CL 18:2_18:2_18:2_18:1

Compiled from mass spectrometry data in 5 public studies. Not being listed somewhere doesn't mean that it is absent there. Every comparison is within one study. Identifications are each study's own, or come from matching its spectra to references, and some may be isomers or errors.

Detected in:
- blood plasma (Homo sapiens) | 1 study
- cerebrospinal fluid (Homo sapiens) | 1 study
- liver (Mus musculus) | 1 study
- blood plasma (Rattus norvegicus) | 1 study

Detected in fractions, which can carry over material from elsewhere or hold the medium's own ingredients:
- skeletal muscle, mitochondria (Mus musculus) | 1 study